Title: Human glioblastoma stem-like cells treated with mepazine: lysosome immunoprecipitates versus control immunoprecipitates

Mepazine is a phenothiazine that inhibits the paracaspase MALT1, a protease that keeps lysosome abundance in check in glioblastoma stem-like cells. Lysosomes were captured intact from mepazine-treated patient-derived glioblastoma stem-like cells carrying an HA-tagged lysosomal bait, using anti-HA beads. Parallel pulls from FLAG-tag control cells given the same treatment reveal nonspecific binding to the beads.

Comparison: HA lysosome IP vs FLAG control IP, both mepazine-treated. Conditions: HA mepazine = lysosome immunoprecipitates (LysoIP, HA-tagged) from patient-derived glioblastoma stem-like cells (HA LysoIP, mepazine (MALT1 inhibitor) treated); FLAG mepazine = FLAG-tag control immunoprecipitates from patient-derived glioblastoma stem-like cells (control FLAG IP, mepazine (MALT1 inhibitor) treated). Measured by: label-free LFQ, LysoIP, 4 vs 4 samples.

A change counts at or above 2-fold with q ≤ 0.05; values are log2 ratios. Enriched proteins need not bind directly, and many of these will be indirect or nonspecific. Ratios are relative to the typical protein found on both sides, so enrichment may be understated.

Of 1452 proteins compared, 142 were enriched.

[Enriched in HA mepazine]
symbol	accession	description	log2_fold_change	same_direction_in
GAA	P10253	Lysosomal alpha-glucosidase	+7.1	2/2
PLBD2	Q8NHP8	Putative phospholipase B-like 2	+6.0	2/2
GGH	Q92820	Gamma-glutamyl hydrolase	+5.8	3/3
GOLGB1	Q14789	Golgin subfamily B member 1	+5.1	3/3
CTSC	P53634	Dipeptidyl peptidase 1	+5.0	4/4
TMEM59	Q9BXS4	Transmembrane protein 59	+4.7	3/3
FLOT1	O75955	Flotillin-1	+4.7	4/4
CTSA	P10619	Lysosomal protective protein	+4.7	3/3
GOLGA2	Q08379	Golgin subfamily A member 2	+4.6	4/4
NUCB1	Q02818	Nucleobindin-1	+4.5	3/3
TPP1	O14773	Tripeptidyl-peptidase 1	+4.4	4/4
PSAP	P07602	Prosaposin	+4.3	4/4
ATP6V1B2	P21281	V-type proton ATPase subunit B, brain isoform	+4.2	3/3
ARL8A	Q96BM9	ADP-ribosylation factor-like protein 8A	+4.1	2/2
LIPA	P38571	Lysosomal acid lipase/cholesteryl ester hydrolase	+4.0	3/3
SDF4	Q9BRK5	45 kDa calcium-binding protein	+4.0	4/4
HEXB	P07686	Beta-hexosaminidase subunit beta	+4.0	4/4
ACBD3	Q9H3P7	Golgi resident protein GCP60	+4.0	2/2
EEA1	Q15075	Early endosome antigen 1	+3.9	4/4
ZFPL1	O95159	Zinc finger protein-like 1	+3.9	2/2
FTL	P02792	Ferritin light chain	+3.8	4/4
GLG1	Q92896	Golgi apparatus protein 1	+3.7	4/4
ATP6V1C1	P21283	V-type proton ATPase subunit C 1	+3.7	2/2
VTI1B	Q9UEU0	Vesicle transport through interaction with t-SNAREs homolog 1B	+3.6	3/3
FLOT2	Q14254	Flotillin-2	+3.6	4/4
FTH1	P02794	Ferritin heavy chain	+3.6	4/4
NUCB2	P80303	Nucleobindin-2	+3.6	3/3
ATP6V1H	Q9UI12	V-type proton ATPase subunit H	+3.5	3/3
ATP6V1A	P38606	V-type proton ATPase catalytic subunit A	+3.5	4/4
IGF2R	P11717	Cation-independent mannose-6-phosphate receptor	+3.2	4/4
CTSD	P07339	Cathepsin D	+3.2	3/3
APP	P05067	Amyloid-beta precursor protein	+3.1	2/2
TM9SF3	Q9HD45	Transmembrane 9 superfamily member 3	+3.1	4/4
GALNT2	Q10471	Polypeptide N-acetylgalactosaminyltransferase 2	+3.1	4/4
LGALS3BP	Q08380	Galectin-3-binding protein	+3.1	4/4
TM9SF4	Q92544	Transmembrane 9 superfamily member 4	+3.0	4/4
TNC	P24821	Tenascin	+2.8	4/4
SQSTM1	Q13501	Sequestosome-1	+2.8	4/4
ATP6V1G1	O75348	V-type proton ATPase subunit G 1	+2.8	4/4
TM9SF2	Q99805	Transmembrane 9 superfamily member 2	+2.7	4/4
NSF	P46459	Vesicle-fusing ATPase	+2.7	4/4
DNAJC5	Q9H3Z4	DnaJ homolog subfamily C member 5	+2.6	2/2
GOSR1	O95249	Golgi SNAP receptor complex member 1	+2.5	4/4
ATG9A	Q7Z3C6	Autophagy-related protein 9A	+2.3	4/4
VPS35	Q96QK1	Vacuolar protein sorting-associated protein 35	+2.3	4/4
LAMC1	P11047	Laminin subunit gamma-1	+2.2	4/4
ATP6V0A1	Q93050	V-type proton ATPase 116 kDa subunit a 1	+2.1	4/4
NAPA	P54920	Alpha-soluble NSF attachment protein	+2.1	4/4
ATP6V0A2	Q9Y487	V-type proton ATPase 116 kDa subunit a 2	+2.1	2/2
STX8	Q9UNK0	Syntaxin-8	+2.1	3/3
HGS	O14964	Hepatocyte growth factor-regulated tyrosine kinase substrate	+2.0	3/3
BCAS1	O75363	Breast carcinoma-amplified sequence 1	+2.0	2/2
TMEM163	Q8TC26	Transmembrane protein 163	+2.0	3/3
TMCO1	Q9UM00	Calcium load-activated calcium channel	+2.0	3/3
DNAJC13	O75165	DnaJ homolog subfamily C member 13	+1.9	4/4
COPB2	P35606	Coatomer subunit beta'	+1.9	4/4
M6PR	P20645	Cation-dependent mannose-6-phosphate receptor	+1.9	3/3
PTPRJ	Q12913	Receptor-type tyrosine-protein phosphatase eta	+1.8	3/3
OSBPL9	Q96SU4	Oxysterol-binding protein-related protein 9	+1.8	2/2
NOTCH1	P46531	Neurogenic locus notch homolog protein 1	+1.8	3/3
IGFBP2	P18065	Insulin-like growth factor-binding protein 2	+1.8	3/3
BLMH	Q13867	Bleomycin hydrolase	+1.8	3/3
TICAM2/TMED7	Q86XR7	TIR domain-containing adapter molecule 2	+1.7	4/4
LMAN1	P49257	Protein ERGIC-53	+1.6	4/4
SLC4A2	P04920	Anion exchange protein 2	+1.5	4/4
VPS45	Q9NRW7	Vacuolar protein sorting-associated protein 45	+1.5	3/3
TMED2	Q15363	Transmembrane emp24 domain-containing protein 2	+1.4	4/4
STX3	Q13277	Syntaxin-3	+1.4	4/4
LAMB1	P07942	Laminin subunit beta-1	+1.4	4/4
SOD1	P00441	Superoxide dismutase [Cu-Zn]	+1.4	4/4
SCO1	O75880	Protein SCO1 homolog, mitochondrial	+1.4	3/3
TMEM30A	Q9NV96	Cell cycle control protein 50A	+1.3	4/4
P3H1	Q32P28	Prolyl 3-hydroxylase 1	+1.3	3/3
ALDH18A1	P54886	Delta-1-pyrroline-5-carboxylate synthase	+1.3	4/4
TSG101	Q99816	Tumor susceptibility gene 101 protein	+1.3	3/3
MYO6	Q9UM54	Unconventional myosin-VI	+1.3	3/3
DAP3	P51398	Small ribosomal subunit protein mS29	+1.2	3/3
CLPX	O76031	ATP-dependent clpX-like chaperone, mitochondrial	+1.2	3/3
SPTLC1	O15269	Serine palmitoyltransferase 1	+1.2	4/4
OGDH	Q02218	2-oxoglutarate dehydrogenase complex component E1	+1.2	3/3
NDUFAF4	Q9P032	NADH dehydrogenase [ubiquinone] 1 alpha subcomplex assembly factor 4	+1.1	3/3

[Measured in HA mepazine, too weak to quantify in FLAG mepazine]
gene_name	accession	protein	replicates_detected
LAMTOR1	Q6IAA8	Ragulator complex protein LAMTOR1	4/4
HEXA	P06865	Beta-hexosaminidase subunit alpha	4/4
RNASET2	O00584	Ribonuclease T2	4/4
NEU1	Q99519	Sialidase-1	4/4
GBA1	P04062	Lysosomal acid glucosylceramidase	4/4
TMEM106B	Q9NUM4	Transmembrane protein 106B	4/4
CPVL	Q9H3G5	Probable serine carboxypeptidase CPVL	4/4
LGMN	Q99538	Legumain	4/4
GOLM1	Q8NBJ4	Golgi membrane protein 1	4/4
ABCB6	Q9NP58	ATP-binding cassette sub-family B member 6	4/4
MAN2B1	O00754	Lysosomal alpha-mannosidase	4/4
ASAH1	Q13510	Acid ceramidase	4/4
GLB1	P16278	Beta-galactosidase	4/4
CTSB	P07858	Cathepsin B	4/4
STK11IP	Q8N1F8	Serine/threonine-protein kinase 11-interacting protein	4/4
GRN	P28799	Progranulin	4/4
NPC2	P61916	NPC intracellular cholesterol transporter 2	4/4
TAX1BP1	Q86VP1	Tax1-binding protein 1	4/4
NAGLU	P54802	Alpha-N-acetylglucosaminidase	4/4
MAN1B1	Q9UKM7	Endoplasmic reticulum mannosyl-oligosaccharide 1,2-alpha-mannosidase	4/4
SLC35F6	Q8N357	Solute carrier family 35 member F6	4/4
B3GAT3	O94766	Galactosylgalactosylxylosylprotein 3-beta-glucuronosyltransferase 3	4/4
CPD	O75976	Carboxypeptidase D	4/4
TMF1	P82094	TATA element modulatory factor	4/4
TRIP11	Q15643	Thyroid receptor-interacting protein 11	4/4
RRAGC	Q9HB90	Ras-related GTP-binding protein C	4/4
SPNS1	Q9H2V7	Protein spinster homolog 1	4/4
ATP6V0D1	P61421	V-type proton ATPase subunit d 1	4/4
GPR155	Q7Z3F1	Lysosomal cholesterol signaling protein	4/4
PI4K2A	Q9BTU6	Phosphatidylinositol 4-kinase type 2-alpha	4/4
TMEM165	Q9HC07	Putative divalent cation/proton antiporter TMEM165	4/4
OSBPL1A	Q9BXW6	Oxysterol-binding protein-related protein 1	4/4
LAMP1	P11279	Lysosome-associated membrane glycoprotein 1	4/4
CLCN6	P51797	H(+)/Cl(-) exchange transporter 6	4/4
WDR81	Q562E7	WD repeat-containing protein 81	4/4
NCOA4	Q13772	Nuclear receptor coactivator 4	4/4
SLC35E1	Q96K37	Solute carrier family 35 member E1	4/4
APLP2	Q06481	Amyloid beta precursor like protein 2	4/4
NCSTN	Q92542	Nicastrin	4/4
DPP7	Q9UHL4	Dipeptidyl peptidase 2	4/4
FUCA1	P04066	Tissue alpha-L-fucosidase	4/4
ACP2	P11117	Lysosomal acid phosphatase	4/4
BORCS6	Q96GS4	BLOC-1-related complex subunit 6	4/4
MANBA	O00462	Beta-mannosidase	4/4
CALCOCO2	Q13137	Calcium-binding and coiled-coil domain-containing protein 2	4/4
LMBRD1	Q9NUN5	Lysosomal cobalamin transport escort protein LMBD1	4/4
GABARAPL2	P60520	Gamma-aminobutyric acid receptor-associated protein-like 2	4/4
RUFY1	Q96T51	RUN and FYVE domain-containing protein 1	4/4
OSBPL10	Q9BXB5	Oxysterol-binding protein-related protein 10	4/4
GALNS	P34059	N-acetylgalactosamine-6-sulfatase	4/4
BNIP3	Q12983	BCL2/adenovirus E1B 19 kDa protein-interacting protein 3	4/4
FYCO1	Q9BQS8	FYVE and coiled-coil domain-containing protein 1	4/4
LAMTOR5	O43504	Ragulator complex protein LAMTOR5	4/4
MGAT2	Q10469	Alpha-1,6-mannosyl-glycoprotein 2-beta-N-acetylglucosaminyltransferase	4/4
NAPG	Q99747	Gamma-soluble NSF attachment protein	4/4
GORASP2	Q9H8Y8	Golgi reassembly-stacking protein 2	4/4
PDZD8	Q8NEN9	PDZ domain-containing protein 8	4/4
FAM20B	O75063	Glycosaminoglycan xylosylkinase	4/4
ANKRD40	Q6AI12	Ankyrin repeat domain-containing protein 40	4/4
SLC30A6	Q6NXT4	Zinc transporter 6	4/4
ATG5	Q9H1Y0	Autophagy protein 5	4/4

Lysosomal hydrolases lead the list, including alpha-glucosidase, cathepsins, beta-hexosaminidases, glucosylceramidase and acid lipase, together with V-ATPase subunits and ARL8A. Autophagy proteins (SQSTM1, CALCOCO2, ATG5) and the lysosomal cholesterol-sensing protein GPR155 are also enriched. Golgi and early endosome proteins co-purify as well, so the pull-down is not purely lysosomal.